## RAB3A Uncharacterized protein, Cavia porcellus

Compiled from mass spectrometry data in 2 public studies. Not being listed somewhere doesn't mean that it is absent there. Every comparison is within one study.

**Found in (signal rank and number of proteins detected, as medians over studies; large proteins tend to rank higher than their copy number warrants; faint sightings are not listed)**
• retina — #430 of 6600 (1 study)
• choroid — #4100 of 6700 (1 study)

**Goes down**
• left ventricle free wall of guinea pig hearts | aortic constriction plus isoproterenol heart failure vs sham control | 1.5-fold (n=4)